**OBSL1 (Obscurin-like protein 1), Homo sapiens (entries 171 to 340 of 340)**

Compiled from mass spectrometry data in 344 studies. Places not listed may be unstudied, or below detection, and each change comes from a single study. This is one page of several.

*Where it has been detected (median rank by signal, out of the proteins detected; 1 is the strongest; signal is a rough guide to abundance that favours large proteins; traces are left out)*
- prefrontal cortex: #4900 of 8500 (1 study)
- Caco-2 cells (Homo sapiens with Severe acute respiratory syndrome coronavirus 2): #4600 of 7400 (1 study)
- SW620 cells: #4600 of 7300 (2 studies, 4500 to 4700)
- KCNR cells: #5000 of 8700 (1 study)
- NALM-6 cells: #4900 of 8100 (1 study)
- melanoma: #4600 of 7300 (1 study)
- QBI-293 cells: #4500 of 7000 (1 study)
- thoracic aorta: #4500 of 6800 (1 study)
- WM239A cells: #4600 of 7200 (1 study)
- SKOV3-IP1 cells: #4400 of 6300 (1 study)
- hESC-derived organoids: #4700 of 7200 (1 study)
- LPS141 cells: #4600 of 6600 (1 study)
- BT-474 cells: #5200 of 8000 (2 studies, 4100 to 6200)
- GAMG cells: #5000 of 7400 (1 study)
- renal proximal tubular epithelial cells (Homo sapiens with BK polyomavirus): #5100 of 7500 (1 study)
- NCI-H660 cells: #5700 of 9500 (1 study)
- A549 cells: #5400 of 8200 (5 studies, 4500 to 6400)
- NCI-H2030 cells: #5300 of 7900 (1 study)
- renal proximal tubular epithelial cells: #5200 of 7500 (1 study)
- iPSC-derived neuronal cells: #5300 of 7600 (1 study)
- SU.86.86 cells: #5500 of 7900 (1 study)
- lung: #6600 of 9800 (2 studies, 5900 to 7300)
- colorectal tumor: #6700 of 10000 (1 study)

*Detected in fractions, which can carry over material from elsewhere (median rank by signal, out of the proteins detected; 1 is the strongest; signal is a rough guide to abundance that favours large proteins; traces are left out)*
- HEK293T cells, extracellular vesicles: #790 of 4200 (1 study)
- RPE1 cells, chromatin: #930 of 4600 (1 study)

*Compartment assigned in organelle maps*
- cytosol: NCI-H727 cells, SGBS preadipocytes

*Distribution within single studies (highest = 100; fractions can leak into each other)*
- soft tissue cancer cell lines 100, endometrium cancer cell lines 89, pleura cancer cell lines 88, bone cancer cell lines 86, down to large intestine cancer cell lines 25
- HCC2157 cells 100, MDA-MB-468 cells 85, SUM185PE cells 75, MDA-MB-453 cells 70, down to MDA-MB-231 cells 46
- induced pluripotent stem cells 100, RKO cells 41, HT-29 cells 8
- HEL92.1.7 cells 100, SKM-1 cells 18, NB4 cells 17, ME-1 cells 11, down to SIG-M5 cells 4
- 697 cells 100, KOPN-8 cells 64, DND-41 cells 59, RCH-ACV cells 55, down to MN-60 cells 4
- TT cells 100, KYSE-270 cells 58, COR-L24 cells 17, SU.86.86 cells 15
- HEK293T cells 100, CAL-33 cells 53, SK-N-AS cells 38
- RPE1 cells 100, HEK293T cells 64, U2OS cells 48, HCT116 cells 4
- SNU-387 cells 100, SNU-182 cells 70, HLF cells 69, HLE cells 67, down to HuH-1 cells 14
- SK-MEL-147 cells 100, LPS141 cells 78, NCI-H1975 cells 71, BLM cells 59, down to SK-MEL-2 cells 12
- K562 cells 100, MOLM-16 cells 51, NOMO-1 cells 47
- fractions of HEK293T cells: microsomes 100, whole 54, SEC61b-positive ER membrane vesicles 32
- fractions of MDA-MB-231 cells: large extracellular vesicles 100, blebbisomes 51, motile vesicles 50, small extracellular vesicles 28

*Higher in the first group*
- human clear cell renal cell carcinoma (ccRCC) cell line cells; STBD1 siRNA knockdown vs control siRNA: 2.2× (n=3)
- adipocytes differentiated in culture from stromal vascular fraction cells of human subcutaneous adipose tissue; rosiglitazone vs solvent control: 1.6× (n=7)
- embryoid bodies differentiated from human HS980 embryonic stem cells vs human HS980 embryonic stem cells; embryoid body differentiation vs undifferentiated stem cells: 1.5× (n=3)
- crude chromatin fraction of human HEK293 cells; heat shock followed by recovery vs control: 1.5× (n=3)
- human HEK293T cells; MLN4924 (2 µM, 24 h) vs DMSO: 1.6× (n=3)
- human HEK293T cells; chronic heat stress 39 °C for 4 days vs 37 °C, wild type: 1.7× (n=3)
- extracellular vesicles from human HEK-293T cells; TSPAN2 overexpression vs CD63 overexpression: 1.7× (n=3)
- human embryonic stem cell-derived skeletal muscle myotubes (GENEA016 line) differentiated in culture; testosterone, follistatin and myokine cocktail combined vs untreated: 2.3× (n=3)
- human embryonic stem cell-derived skeletal muscle myotubes (GENEA016 line) differentiated in culture; follistatin vs untreated: 2.2× (n=3)
- human HFFF-TERT fibroblasts; MG132 (from 2 h after infection) vs no MG132, in vaccinia virus infection at 12 h: 1.4× (n=3)
- human induced pluripotent stem cells differentiated into keratinocytes in culture; day 17 of differentiation vs day 0: 1.7× (n=5)
- human KOLF2.1J iPSCs differentiated into neurons in culture; day 10 of neuronal differentiation vs undifferentiated iPSCs: 3.7× (n=5)
- human KOLF2.1J iPSCs differentiated into neurons in culture; day 21 of neuronal differentiation vs undifferentiated iPSCs: 8.3× (n=5)
- human KOLF2.1J iPSCs differentiated into neurons in culture; day 28 of neuronal differentiation vs undifferentiated iPSCs: 12× (n=5)
- human K029A melanoma cells; chronic BRAF-inhibitor resistant vs parental, both DMSO-treated: 2.7× (n=3)
- human K562 chronic myeloid leukemia cells and their imatinib-resistant derivative ImR; imatinib vs untreated in K562: 1.5× (n=4)
- immortalized human KM155C25 skeletal muscle satellite cells; differentiation day 2 (48 h) vs proliferating myoblasts (day -1): 1.8× (n=3)
- immortalized human KM155C25 skeletal muscle satellite cells; differentiation day 3 (72 h) vs proliferating myoblasts (day -1): 3.5× (n=3)
- immortalized human KM155C25 skeletal muscle satellite cells; differentiation day 4 (96 h) vs proliferating myoblasts (day -1): 4.9× (n=3)
- human MCF-7 breast cancer cells FACS-sorted from 3D spheroids; co-culture with neural progenitor cells vs spheroids alone: 1.3× (n=4)
- human MCF7 breast cancer cells; long-term estrogen-deprived (LTED) vs parental, both serum-starved and unstimulated: 4.5× (n=3)
- human MCF7 breast cancer cells; long-term estrogen-deprived (LTED) cells in their own estrogen-free medium vs parental cells in normal medium: 2.7× (n=3)
- human MCF7 breast cancer cells; long-term estrogen deprivation vs parental regular medium: 5.3× (n=3)
- human PC3 prostate cancer cells vs human RWPE-1 benign prostate epithelial cells; PC3 prostate cancer cells vs benign RWPE-1 cells, both in MEM: 1.8× (n=3)

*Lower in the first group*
- human 22Rv1 prostate cancer cells vs human RWPE-1 benign prostate epithelial cells; 22Rv1 prostate cancer cells vs benign RWPE-1 cells, both in MEM: quantified only in RWPE-1 MEM (n=3)
- human A375 melanoma cells; vemurafenib (24 h) vs untreated: 1.8× (n=3)
- human A375 melanoma cells; riboflavin-deficient vs 1 µM riboflavin medium, 96 h: 1.6× (n=5)
- human A375 melanoma cells; riboflavin-deficient vs 1 µM riboflavin medium, 144 h: 1.9× (n=5)
- human A375 melanoma cells; CR-1-31-B (10 nM, 36 h) vs DMSO: 3× (n=4)
- human A549-ACE2 cells; SARS-CoV-2 infection (24 h) vs uninfected: 1.3× (n=2)
- brain organoids derived from human induced pluripotent stem cells; prototypic OROV BeAn infection vs mock: 2.4× (n=3)
- brain organoids derived from human induced pluripotent stem cells; novel reassortant OROV infection vs mock: 2.4× (n=3)
- 10-week cortical organoids differentiated from human induced pluripotent stem cells vs human induced pluripotent stem cells (UCLiOO017-A-1 line); cortical organoids (IDMA medium) vs undifferentiated iPSCs: quantified only in iPSC (n=3)
- patient-derived GNS166 glioma stem cells cultured as adherent neural stem cell cultures; 5 µM FRB44 vs untreated: 2× (n=4)
- patient-derived GNS166 glioma stem cells cultured as adherent neural stem cell cultures; 5 µM FRB56 vs untreated: 2.5× (n=4)
- human HEK293 cells; BI03058451 (1 µM, 24 h) vs DMSO: 1.8× (n=3)
- human HEK293 cells; cycloheximide (100 µg/ml, 24 h) vs DMSO: 1.7× (n=3)
- human HEK293 cells; CC-885 (1 µM, 24 h) vs DMSO: 1.6× (n=3)
- human HEK293 cells; COX6B1 knockout vs wild type: 1.9× (n=3)
- human HEK293 cells; ATP5F1B knockout vs wild type: 1.5× (n=3)
- human HEK293 wild-type cells; hypoxia (1% O2, 1 week) vs normoxia (21% O2): 1.8× (n=3)
- human HEK293T cells; chronic heat stress 39 °C for 1 day vs 37 °C, Hsp90α knockout: 1.7× (n=3)
- human HEK293T cells; chronic heat stress 39 °C for 1 day vs 37 °C, Hsp90β knockout: 1.8× (n=3)
- human HepG2 hepatoma cells; diclofenac plus interleukin-6 vs interleukin-6 alone: 1.6× (n=3)
- human HepG2 hepatoma cells; diclofenac vs DMSO vehicle: 1.6× (n=3)
- human HFF-1 foreskin fibroblasts; HCMV infection (72 h) vs mock, in wild-type cells: 1.7× (n=4)
- human HFF-1 foreskin fibroblasts; HCMV infection (48 h) vs mock, in ZAP knockout cells: 2× (n=4)
- human HFF-1 foreskin fibroblasts; HCMV infection (72 h) vs mock, in ZAP knockout cells: 2.3× (n=4)
- human HFFF-TERT fibroblasts; vaccinia virus 8 h vs 18 h mock: 1.3× (n=3)
- human HMC3 microglial cells; narciclasine (24 h) vs DMSO: 1.7× (n=3)
- human Huh7 hepatoma cells; MERS-CoV infection (24 h) vs mock: 1.5× (n=3)
- NP-40-soluble fraction of human IMR90 lung fibroblasts; replicative senescent vs proliferative: 1.7× (n=4)
- proliferative early-passage human IMR90 lung fibroblasts; Inflachromene (5 days) vs untreated: 3.7× (n=3)
- proliferative early-passage human IMR90 lung fibroblasts; DMAG-17 (3 days) vs untreated: 1.8× (n=3)
- human hiPSC-derived Ngn2-induced neurons vs human hiPSCs; Ngn2-induced neurons (18 days) vs hiPSCs: 1.6× (n=2)
- H9 human embryonic stem cells differentiating into induced neurons by NGN2 induction; day 1 vs day 0 of neuronal differentiation: 1.4× (n=2)
- H9 human embryonic stem cells differentiating into induced neurons by NGN2 induction; day 2 vs day 0 of neuronal differentiation: 1.4× (n=2)
- H9 human embryonic stem cells differentiating into induced neurons by NGN2 induction; day 4 vs day 0 of neuronal differentiation: 2× (n=2)
- H9 human embryonic stem cells differentiating into induced neurons by NGN2 induction; day 6 vs day 0 of neuronal differentiation: 1.9× (n=2); this study has 3 more such comparisons
- human iPSC-derived cells carrying doxycycline-inducible NGN2, cultured feeder-free; day 7 of neuronal induction vs undifferentiated iPSCs: 5.2× (n=3)
- human iPSC-derived cells carrying doxycycline-inducible NGN2, cultured feeder-free; day 14 of neuronal induction vs undifferentiated iPSCs: 4.4× (n=3)
- human iPSC-derived endothelial cells vs human induced pluripotent stem cells; iPSC-derived endothelial cells (day 21) vs undifferentiated iPSCs: 2.5× (n=3)
- human KOLF2.1J iPSCs differentiated into neurons in culture; day 3 of neuronal differentiation vs undifferentiated iPSCs: 1.7× (n=5)
- human NGN3-inducible iPSC-derived neurons (NGN3m line) differentiated in culture; day 1 vs day 0 of doxycycline-induced NGN3 differentiation: 1.9× (n=3)
- human NGN3-inducible iPSC-derived neurons (NGN3m line) differentiated in culture; day 3 vs day 0 of doxycycline-induced NGN3 differentiation: 2.2× (n=3)
- human NGN3-inducible iPSC-derived neurons (NGN3m line) differentiated in culture; day 5 vs day 0 of doxycycline-induced NGN3 differentiation: quantified only in Day 0 (n=3)
- human NGN3-inducible iPSC-derived neurons (NGN3m line) differentiated in culture; day 5 vs day 3 of doxycycline-induced NGN3 differentiation: quantified only in Day 3 (n=3)
- human iPSC-derived (KOLF2.1J) neurons differentiated for 21 days; H1N1 (MOI 5, 48 h) vs mock infection: 2× (n=3)
- human Ff-I01 iPSCs differentiated into hepatocyte-like cells in 2D culture; day 4 of differentiation vs day 0 iPSCs: 1.5× (n=2)
- human JMSU1 bladder cancer cells; erdafitinib-resistant vs parental: 1.9× (n=3)
- lysosomes isolated by Lyso-IP from human K562 CRISPRi cells (total lysosomal extract); ATP6V1E1 knockdown vs non-targeting control: 1.8× (n=3)
- human LNCaP prostate cancer cells vs human RWPE-1 benign prostate epithelial cells; LNCaP prostate cancer cells vs benign RWPE-1 cells, both in MEM: quantified only in RWPE-1 MEM (n=3)
- human LUHMES cells differentiated towards neurons in culture; day 15 of differentiation vs day 0, wild type: 1.8× (n=3)
- human MEG-01 megakaryoblastic cells; wild-type FLI1 overexpression vs empty vector: 2.2× (n=4)
- Mel-167 circulating melanoma tumor cell line with doxycycline-inducible CTTN shRNA; doxycycline-induced CTTN knockdown vs uninduced: 1.6× (n=3)
- human NCI-H1944 lung adenocarcinoma cells; IFN-γ (48 h) vs no IFN-γ, both with negative control siRNA: 1.4× (n=3)
- human NCI-H1944 lung adenocarcinoma cells; IFN-γ (24 h) vs no IFN-γ, both with PTP4A1 siRNA: 1.3× (n=3)
- human NCI-H1944 lung adenocarcinoma cells; IFN-γ (48 h) vs no IFN-γ, both with PTP4A1 siRNA: 1.4× (n=3)
- human OMM2.5 uveal melanoma cells expressing Cas9 with a doxycycline-inducible CDS2 sgRNA; doxycycline-induced CDS2 knockout vs DMSO vehicle: 1.4× (n=3)
- human PSN1 pancreatic cancer cells; JNJ-64619178 plus indisulam (96 h) vs DMSO: 1.7× (n=8)
- human ReNcell neural stem cells differentiated into neurons; day 3 vs day 0 of neuronal induction, 2D culture: 1.6× (n=2)
- human ReNcell neural stem cells differentiated into neurons; day 8 vs day 0 of neuronal induction, 2D culture: 1.5× (n=2)
- human ReNcell neural stem cells differentiated into neurons; day 18 vs day 0 of neuronal induction, 2D culture: 1.4× (n=2)
- human ReNcell neural stem cells differentiated into neurons; day 3 vs day 0 of neuronal induction, 3D culture: 1.5× (n=2)
- human RPE1 cells arrested in G1 with palbociclib; palbociclib 6 days vs 2 days: 1.4× (n=3)
- in vitro differentiated human SGBS adipocytes; 10 µM TBBPA vs DMSO (4 days): 2.3× (n=4)
- in vitro differentiated human SGBS adipocytes; 10 µM TCBPA vs DMSO (4 days): 2.3× (n=4)
- in vitro differentiated human SGBS adipocytes; rosiglitazone vs DMSO (8 days): 1.9× (n=3)
- in vitro differentiated human SGBS adipocytes; 10 µM TBBPA vs DMSO (8 days): 4.2× (n=4); this study has 2 more such comparisons
- human SH-SY5Y neuroblastoma cells; differentiation for 10 days vs undifferentiated, wild type: 2.8× (n=3)
- human SW620 colorectal adenocarcinoma cells vs human SW480 colorectal adenocarcinoma cells; SW620 vs SW480 cells: 1.4× (n=3)
- human U251 glioblastoma cells carrying doxycycline-inducible shRNA; DYRK1A knockdown (doxycycline 72 h) vs same cells without doxycycline: 2.6× (n=3)
- human U251 glioblastoma cells under continuous temozolomide treatment; temozolomide for 6 days vs untreated: 2.1× (n=5)
- human U251 glioblastoma cells under continuous temozolomide treatment; temozolomide for 10 days vs untreated: 1.9× (n=5)
- human U251 glioblastoma cells under continuous temozolomide treatment; temozolomide for 13 days vs untreated: 1.6× (n=5)
- human UM-Chor1 chordoma cells expressing Cas9; TBXT-inhibiting DARPin D4 vs control DARPin E3_5, both with IGFBP3 knockout: 1.6× (n=3)
- tissue-engineered human veins; reconditioning with whole blood vs decellularized: 1.5× (n=15)
- human WI-38 fibroblast cells; aging vs control: 2.3×

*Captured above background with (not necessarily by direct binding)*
- RNA pull-downs from nuclear extract of human cultured cells; modified AMANZI A RNA pull-down vs sense control RNA pull-down: quantified only in AMANZI A modified (n=3)
- RNA pull-downs from nuclear extract of human cultured cells; unmodified AMANZI A RNA pull-down vs sense control RNA pull-down: quantified only in AMANZI A unmodified (n=3)
- RNA pull-downs from nuclear extract of human cultured cells; AMANZI G RNA pull-down vs sense control RNA pull-down: quantified only in AMANZI G (n=3)
- streptavidin bead pull-downs from lysates of differentiated human KM571 muscle cells; LNA phosphorothioate SSO pull-down vs beads alone: quantified only in LNA SSO (n=3)
- streptavidin bead pull-downs from lysates of differentiated human KM571 muscle cells; 2'MOE phosphorothioate SSO pull-down vs beads alone: quantified only in 2'MOE SSO (n=3)
- streptavidin bead pull-downs from lysates of differentiated human KM571 muscle cells; tcDNA phosphorothioate SSO pull-down vs beads alone: quantified only in tcDNA SSO (n=3)
- streptavidin bead pull-downs from lysates of differentiated human KM571 muscle cells; tcDNA TSB-C1 pull-down vs beads alone: quantified only in tcDNA TSB-C1 (n=3)
- streptavidin bead pull-downs from lysates of differentiated human KM571 muscle cells; tcDNA TSB-T3 pull-down vs beads alone: quantified only in tcDNA TSB-T3 (n=3)
- streptavidin pull-downs of BioID-labelled proteins from human Flp-In T-REx 293 cells; PIH1D1 BioID vs EGFP BioID, starvation: quantified only in PIH1D1 starved (n=3)
- anti-GFP pull-downs from human HEK293 cells; GFP-NRBP1 pull-down vs wild-type cells (no GFP), untreated: 2.2× (n=5, technical repeats)
- anti-GFP pull-downs from human HEK293 cells; GFP-NRBP1 pull-down vs wild-type cells (no GFP), both treated with 0.5 M sorbitol for 30 min: 2.3× (n=5, technical repeats)
- GFP-Trap pull-downs from human HEK293 cells overexpressing EGFP-tagged constructs; EGFP-MAST1 truncation mast27 pull-down vs EGFP alone: 26× (n=3)
- GFP-Trap pull-downs from human HEK293 cells overexpressing EGFP-tagged constructs; EGFP-MAST1 truncation mast116 pull-down vs EGFP alone: 18× (n=3)
- GFP-Trap pull-downs from human HEK293 cells overexpressing EGFP-tagged constructs; EGFP-MAST1 truncation mast168 pull-down vs EGFP alone: 22× (n=3)
- pull-downs with recombinant AMP-Rlig1 from lysates of human HEK293 Rlig1-knockout cells vs pull-downs with beads alone from lysates of human HEK293 Rlig1-knockout cells; AMP-Rlig1 pull-down vs bead control, menadione-treated cells: 3.6× (n=3)
- pull-downs with recombinant K57A-Rlig1 from lysates of human HEK293 Rlig1-knockout cells vs pull-downs with beads alone from lysates of human HEK293 Rlig1-knockout cells; K57A-Rlig1 pull-down vs bead control, menadione-treated cells: 2.7× (n=3)
- anti-FLAG pull-downs from human HEK293T cells; FLAG-SCRIB pull-down vs control pull-down: 97× (n=9)
- streptavidin pull-downs of biotinylated proteins from human HEK-293T cells transduced with lentiviral constructs; TurboID::SQSTM1 pull-down vs TurboID alone: 2.2× (n=4)
- Strep-Tactin pull-downs from human HEK293T cells; AKAP2 pull-down vs empty vector pull-down: quantified only in AKAP2 bait (n=3)
- streptavidin pull-downs with biotinylated monobodies from human K562 cell lysate; AS25 monobody pull-down vs HA4 Y87A control monobody pull-down: 3.9× (n=3)
- anti-FLAG pull-downs from lactate-purified human pluripotent stem cell-derived cardiomyocytes; FLAG-ALPK3 pull-down vs empty vector control pull-down: 3.7× (n=5)

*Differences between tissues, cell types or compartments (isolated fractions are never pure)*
- human HEK293T cells expressing cleavable epitope-tagged SEC61b; microsomes vs cell lysate: 1.7× higher (n=3)
- Homo sapiens; HT-29 cells vs iPSCs: 12× lower (n=3)
- Homo sapiens; RKO cells vs iPSCs: 2.4× lower (n=3)

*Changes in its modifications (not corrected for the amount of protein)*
- S10 phosphorylation (O75147): human cardiac myocytes (HCM) in culture; 10% serum (10 min) vs untreated: 2.5× lower (n=4)
- S10 phosphorylation (O75147): human retinal pigment epithelial cells; USP7 inhibitor (4 h) vs untreated: 1.3× lower (n=2)
- S10 phosphorylation (O75147): human retinal pigment epithelial cells; okadaic acid vs untreated: 1.4× lower (n=3)
- S10 phosphorylation (O75147): human RPE1 epithelial cells; DYRK1B-SFB overexpression (doxycycline, 36 h) vs DYRK1B control line: 2× lower (n=2)
- S10 phosphorylation (O75147): human RPE-1 retinal pigment epithelial cells; DYRK1A(WT)-SFB overexpression vs parental: 1.3× lower (n=4)
- S10 phosphorylation (O75147): human U251 glioblastoma cells; 10 µM ALGERNON (72 h) vs untreated: 1.6× higher (n=4)
- S120 phosphorylation (O75147): human cardiac myocytes (HCM) in culture; 10% serum (10 min) vs untreated: 2.7× higher (n=4)
- S4 phosphorylation (O75147): human ACHN kidney cancer cells with RICTOR shRNA vs human ACHN kidney cancer cells with scrambled shRNA; RICTOR shRNA vs scrambled shRNA, both not irradiated: 25× lower (n=4)